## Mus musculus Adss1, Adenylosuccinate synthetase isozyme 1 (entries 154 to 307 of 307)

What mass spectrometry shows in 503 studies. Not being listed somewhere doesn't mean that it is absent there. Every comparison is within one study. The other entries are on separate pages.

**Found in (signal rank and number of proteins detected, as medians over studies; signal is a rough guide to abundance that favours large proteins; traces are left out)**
- glomeruli [#3900 of 9700 (1 study)]
- mini-oocytes [#3100 of 6000 (1 study)]
- kidney [#3100 of 5800 (14 studies, middle half 2900 to 3400)]
- peritoneal exudate cells [#2800 of 4700 (1 study)]
- ML-1 cells [#3500 of 7100 (1 study)]
- sublingual gland [#2600 of 3900 (1 study)]
- submandibular gland [#2600 of 3900 (1 study)]
- immortalized bone marrow-derived macrophages [#3400 of 6300 (1 study)]
- CD4+ T cells [#3400 of 6400 (2 studies, 2700 to 4200)]
- full-grown oocytes [#2800 of 4200 (1 study)]
- intestine [#3900 of 7800 (2 studies, 2800 to 4900)]
- glomerulus [#3200 of 5100 (2 studies, 2300 to 4100)]
- cytotoxic T cells [#3700 of 6800 (2 studies)]
- pancreatic islets [#4400 of 8500 (2 studies, 4000 to 4700)]
- embryonic fibroblasts [#4500 of 8800 (1 study)]
- mammary xenograft tumor (Homo sapiens with Mus musculus) [#4300 of 8100 (1 study)]
- hippocampal graft (Homo sapiens with Mus musculus) [#4200 of 7600 (1 study)]
- T cells [#4000 of 6800 (2 studies, 3100 to 5000)]
- J774A.1 cells [#3800 of 5900 (1 study)]
- E0771 cells [#3900 of 6000 (1 study)]
- B16 cells [#3800 of 5600 (1 study)]
- cortical neurons [#5800 of 8600 (1 study)]

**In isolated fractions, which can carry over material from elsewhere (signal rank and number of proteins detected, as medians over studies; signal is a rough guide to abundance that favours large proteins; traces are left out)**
- skeletal muscle, soluble fraction [#49 of 3100 (1 study)]
- gastrocnemius muscle, soluble fraction [#65 of 4300 (1 study)]
- skeletal muscle, cytosol [#41 of 1500 (1 study)]
- bone marrow neutrophils, neutrophil extracellular traps [#160 of 4600 (1 study)]
- bone marrow neutrophils, neutrophil extracellular traps (Mus musculus with SFTS virus) [#220 of 4200 (1 study)]
- skeletal muscle, myofibrillar fraction [#130 of 1100 (1 study)]
- bone marrow, cytoplasm [#360 of 7300 (1 study)]
- skeletal muscle, insoluble fraction [#200 of 1800 (1 study)]
- heart, decellularized extracellular matrix [#260 of 2600 (1 study)]
- brain and spinal cord, myelin [#340 of 4400 (1 study)]
- bone marrow-derived macrophages, culture medium [#190 of 1200 (1 study)]
- triceps brachii muscle, myofibrillar fraction [#120 of 460 (1 study)]
- gonadal white adipocytes, culture medium [#560 of 6900 (1 study)]
- bone marrow c-Kit+ cells, culture medium [#240 of 1000 (1 study)]
- skeletal muscle, integral membranes [#260 of 1100 (1 study)]
- heart, membranes [#560 of 4900 (1 study)]
- heart left ventricle, soluble fraction [#630 of 3800 (1 study)]
- cerebral cortex, cytosol [#970 of 8200 (1 study)]
- liver, cytoplasm [#1100 of 6600 (1 study)]
- hippocampus, cytosol [#1200 of 7800 (1 study)]
- primary myoblasts, cytoplasm [#850 of 3800 (1 study)]
- spinal cord, insoluble fraction [#920 of 3800 (1 study)]
- heart, mitochondria [#830 of 3000 (1 study)]
- lung, nuclear extract [#1400 of 7400 (1 study)]
- lung, extracellular vesicles [#990 of 3600 (1 study)]
- striatum, synaptosomes [#1500 of 7800 (1 study)]
- bone marrow, membranes [#1900 of 8500 (1 study)]
- liver, nuclear extract [#1900 of 6500 (1 study)]
- brain microvessels, microvascular fragments [#2400 of 9100 (1 study)]

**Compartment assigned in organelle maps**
- cytosol [RAW264.7 cells]
- cytoplasm [liver]

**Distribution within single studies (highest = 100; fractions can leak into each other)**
- skeletal muscle 100, heart 62, lung 56, telencephalon 42, down to cerebellum 33
- brain 100, kidney 61, liver 52
- spleen 100, thymus 32
- MII oocytes 100, late 1-cell embryo 96, late 2-cell embryo 89, 4-cell embryo 81, down to blastocyst 29
- skeletal muscle 100, muscle-tendon junction 80, tendon 31
- cultured microglia 100, BV-2 cells 48, microglia 30
- cerebellum 100, cerebral cortex 56, hippocampus 49
- brain 100, liver 56, kidney 31
- skeletal muscle 100, heart 19, bone marrow 13, brain 5, down to gonadal adipose tissue 1
- dorsal spinal cord 100, paw skin 67, sciatic nerve 35, dorsal root ganglion 15
- tectum 100, striatum 70, cerebellum 69, septum 68, down to hippocampus 36

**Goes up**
- trametinib plus nintedanib (3 days) vs untreated — secreted proteins in concentrated culture supernatant of mouse 9091 pancreatic cancer cells — 4.1x (n=3)
- trametinib plus nintedanib (7 days) vs untreated — secreted proteins in concentrated culture supernatant of mouse 9091 pancreatic cancer cells — 3.4x (n=3)
- smooth muscle Srf knockout vs Cre-negative control — whole aorta of Srf-floxed mice treated with tamoxifen — 2.1x (n=6)
- TLR9 ligand added vs none, in wild-type B cells stimulated with anti-IgM and anti-CD40 — splenic CD23+ B cells from mice, purified and stimulated in vitro — 1.3x (n=4)
- quizartinib (24 h) vs untreated — mouse Ba/F3 cells expressing FLT3-ITD with the insertion in the juxtamembrane domain — 1.9x (n=4)
- mTOR inhibitor (2 days) vs normal E4.5 — single pre-implantation mouse embryos — 2.3x (n=5)
- mTOR inhibitor (5 days) vs normal E4.5 — single pre-implantation mouse embryos — 3.1x (n=4)
- 4 weeks vs 1 week of age — brain of C57BL/6J mice — 10x (n=9)
- FOXK1 overexpression vs empty vector, non-stimulated — primary CD4+ T cells from mice transduced with a Foxk1 vector vs primary CD4+ T cells from mice transduced with an empty vector — 2.4x (n=4)
- 8 weeks high-fat diet vs 8 weeks regular chow — epididymal visceral white adipose tissue of mice — quantified only in HFD 8 wk (n=5)
- 4 weeks high-fat diet then 4 weeks chow vs 8 weeks regular chow — epididymal visceral white adipose tissue of mice — quantified only in HFD then chow (n=5)
- 50 nM rapamycin (40 h) vs DMSO in Ctu1 knockout cells — mouse EPP2 pancreatic cancer cells with doxycycline-induced Cas9 — 2.1x (n=5)
- 50 nM rapamycin (40 h) vs DMSO in Elp3 knockout cells — mouse EPP2 pancreatic cancer cells with doxycycline-induced Cas9 — 2.2x (n=5)
- 96 h vs 0 h — mouse embryonic stem cell-derived gastruloids — quantified only in 96 h (n=3)
- medium from Atg7 knockout adipocytes vs medium from wild type adipocytes, both on high-fat diet — medium conditioned for 24 h by gonadal white adipose tissue adipocytes from high-fat-diet-fed mice — 1.9x (n=4)
- cardiac-specific Cox10 knockout vs wild type — heart of young mice — 1.7x (n=5)
- TGFB1 vs untreated, in wild-type hepatocytes — conditioned medium (secretome) of cultured wild-type mouse hepatocytes — 6.2x (n=4)
- TGFB1 vs untreated, in c-Rel knockout hepatocytes — conditioned medium (secretome) of cultured c-Rel knockout mouse hepatocytes — 3.2x (n=4)
- Tg-SwDI vs wild type, both placebo treated — hippocampus of female mice — 1.4x (n=4)
- day 4 neutrophils vs day 0 progenitors, control cells — neutrophils differentiated from mouse Hoxb8 cells for 4 days vs mouse Hoxb8 cell-derived progenitors, before differentiation — 2.2x (n=3)
- Foxn1 overexpression vs GFP control, both in normoxia — cultured mouse keratinocytes co-cultured with dermal fibroblasts — 28x
- Foxn1 overexpression vs GFP control, both in hypoxia — cultured mouse keratinocytes co-cultured with dermal fibroblasts — 14x
- 4 weeks vs 1 week of age — kidney of C57BL/6J mice — 1.9x (n=10)
- Slc6a6 (TauT) knockout vs wild type — Lin-negative leukemia stem cells sorted from spleens of leukemic mice — 3.1x (n=5)
- NPLC0393 vs no NPLC0393, both with CCl4 — liver of male C57BL/6 mice — 1.6x (n=3)
- UCP1/SUCNR1 double knockout vs UCP1 knockout, both on Western diet — liver of mice on Western diet — 1.5x
- long-acting glucagon analogue vs vehicle, chow diet — liver of mice — 3.3x (n=4)
- Nedd4-2 conditional knockout vs control, both on vehicle food — lungs of adult mice with doxycycline-inducible Nedd4-2 deletion in lung epithelial cells and littermate controls — 1.6x (n=8)
- APP NL-G-F knock-in vs wild type, 6 months old — CD11b-positive microglia isolated from cerebrum of mice — 5.8x (n=3)
- APP NL-G-F knock-in vs wild type, 12 months old — CD11b-positive microglia isolated from cerebrum of mice — 15x (n=3)
- postnatal day 5 vs day 2 — oocytes isolated from mouse ovaries — 4.8x (n=6)
- 24 h 2D culture of primary hepatocytes vs whole liver — primary hepatocytes isolated from liver of adult male C57BL/6NTac mice and 2D-cultured vs liver of adult male C57BL/6NTac mice — quantified only in Cultured 24 h (n=8)
- rd10 retinal degeneration vs wild type — retinas of young adult C57BL/6J mice raised in the dark until P28 then in cyclic light — 1.5x (n=6)
- 4 weeks vs 1 week of age — spleen of C57BL/6J mice — 1.8x (n=10)
- high-fat diet vs control diet — visceral white adipose tissue of adult male C57BL/6 mice — 3.7x (n=6)

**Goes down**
- LPS + IL-4 stimulation vs naive — primary B cells from mouse lymph nodes, activated in culture — 4.8x (n=3)
- LPS and IL-4 (24 h) vs naive — CD19+ B cells sorted from lymph nodes of adult C57BL/6 mice — 2x (n=3)
- anti-CD40 (40 h) vs naive — B cells purified from lymph nodes of adult C57BL/6 mice — 1.8x (n=3)
- anti-CD40 + IL-4 (40 h) vs naive — B cells purified from lymph nodes of adult C57BL/6 mice — 2.2x (n=3)
- anti-IgM (40 h) vs naive — B cells purified from lymph nodes of adult C57BL/6 mice — 2.2x (n=3)
- anti-IgM + anti-CD40 (40 h) vs naive — B cells purified from lymph nodes of adult C57BL/6 mice — 1.9x (n=3)
- Compound 27 Elovl1 inhibitor (5 days) vs vehicle — cytoplasmic fraction of bone marrow cells from INR leukemic mice co-cultured with bone marrow endothelial cells — 1.6x (n=3)
- Candida albicans infection (5 days) vs PBS injection — flow-sorted bone marrow neutrophils of adult mice — 1.6x (n=3)
- leukemia with heterozygous mutant IL7R vs control pro/pre-B cells — sorted CD45-intermediate B220-intermediate IgM-negative pro- and pre-B cell precursors from bone marrow of mice — 4.5x (n=3)
- Psme3 siRNA vs control luciferase siRNA — mouse C2C12 myoblast cells — 2.2x (n=2)
- sorafenib vs DMSO — C2C12 mouse myotubes — 2.6x (n=3)
- Elp3 knockout vs control, both DMSO — mouse EPP2 pancreatic cancer cells with doxycycline-induced Cas9 — 2.1x (n=5)
- Bud23 knockout (Mck-Cre) vs Cre-negative littermate control — hearts of 26-day-old Bud23 fl/fl mice — 2.3x (n=3)
- LPS (24 h) vs untreated, in wild type cells — immortalized adult-derived mouse microglial (IMG) cells — 2x (n=3)
- LPS (24 h) vs untreated, in Kdm5b knockout cells — immortalized adult-derived mouse microglial (IMG) cells — 2.1x (n=3)
- LPS (6 h) vs untreated — immortalized mouse macrophages (wild type) — 2.7x (n=3)
- LPS (24 h) vs untreated — immortalized mouse macrophages (wild type) — 3.8x (n=3)
- LPS (6 h) vs untreated, in MARCKS knockout cells — immortalized mouse macrophages with CRISPR MARCKS knockout — 2.6x (n=3)
- LPS (24 h) vs untreated, in MARCKS knockout cells — immortalized mouse macrophages with CRISPR MARCKS knockout — 3x (n=3)
- AML1-ETO-driven vs MLL-AF9-driven leukemia — leukemia stem cell-enriched GFP+Kit+ bone marrow cells from mice transplanted with LSK cells transduced with an oncogene — 2.6x (n=4)
- CCl4 vs olive oil control — liver of male C57BL/6 mice — 1.5x (n=3)
- HPRT1 DsiRNA lipid nanoparticles vs no lipid nanoparticles, wild type — liver of mice — 2.3x (n=3)
- high-fat diet vs normal chow diet — liver of adult male C57BL/6J mice — 1.5x (n=2)
- hepatocyte Tsc1 knockout vs wild type — livers of adult female mice after 24 h fasting — 1.5x (n=4)
- hepatocyte Tsc1 knockout with RagA GTP vs wild type — livers of adult female mice after 24 h fasting — 1.8x (n=4)
- 32 °C vs 37 °C, both in 350 mOsm/l medium — quiescent primary lung fibroblasts from mice, grown to confluence in culture — 1.4x (n=2)
- IgE and IL-33 vs untreated — cultured primary mouse mast cells — 2.1x (n=4)
- IL-4 and IL-33 vs untreated — cultured primary mouse mast cells — 2.3x (n=4)
- IgE, IL-4 and IL-33 vs untreated — cultured primary mouse mast cells — quantified only in untreated (n=4)
- postnatal day 15 vs day 10 — oocytes isolated from mouse ovaries — 1.5x (n=6)
- IFN-γ activation vs resting — phagosomes isolated from RAW264.7 mouse macrophages — 1.8x (n=3)
- Pkp2 conditional knockout vs control — right ventricle of mice — 1.5x (n=5)

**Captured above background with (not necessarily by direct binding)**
- Nex-TurboID vs wild type without TurboID — streptavidin pull-downs of biotinylated proteins from brain of adult mice — 2.5x (n=3)
- doxycycline-induced V2 complementation vs no doxycycline — BiCAP GFP-trap pull-downs of FAM134B1-Venus fragment complexes from C2C12 myotubes — 2.4x (n=4)

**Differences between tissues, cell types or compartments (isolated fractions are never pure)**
- isolated brain endothelial cells vs full brain tissue — Mus musculus — 3.4x lower (n=4)
- GFP-positive interneurons vs GFP-negative cells, both from sham mice — Mus musculus — 7.8x lower (n=6)
- GFP-positive interneurons vs GFP-negative cells, both sham — Mus musculus — 7.2x lower (n=6)
- dorsal spinal cord vs dorsal root ganglia — Mus musculus — 6.5x higher (n=6)
- cranial vs spinal motor neurons, both untreated at 0 h — Mus musculus — 1.7x lower (n=2)
- kidney vs brain — Mus musculus — 1.7x lower (n=2)
- kidney vs brain — Mus musculus — 3.2x lower (n=2)
- kidney vs liver, ZT4 — Mus musculus nuclear extract — 2x lower (n=3)
- kidney vs liver, ZT7 — Mus musculus nuclear extract — 1.8x lower (n=3)
- kidney vs liver, ZT10 — Mus musculus nuclear extract — 2x lower (n=3)
- liver vs brain — Mus musculus — 1.9x lower (n=2)
- liver vs brain — Mus musculus — 1.8x lower (n=2)
- pDC vs cDC1 — Mus musculus — 6.1x higher (n=4)
- pDC vs cDC2 — Mus musculus — 5.2x higher (n=4)
- preCFU-E vs preMegE, both wild type — Mus musculus — 2.4x lower (n=3)
- outer nuclear layer vs photoreceptor segments, in control mice — Mus musculus — 2.5x higher (n=6)
- tendon vs central muscle — soleus muscle of mice, dissected into parts — 3.2x lower (n=4)
- tendon vs muscle-tendon junction — soleus muscle of mice, dissected into parts — 2.7x lower (n=4)
- thymus vs spleen — Mus musculus — 3.5x lower (n=3)

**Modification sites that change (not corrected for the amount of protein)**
- S7 phosphorylation (P28650): enalapril and metoprolol vs saline, in sham-operated mice — left ventricle tissue of adult mice — 5.9x lower (n=6)
- S7 phosphorylation (P28650): compound 258 (30 min) vs vehicle (30 min) — muscle bundles of mice — 3.5x higher (n=5)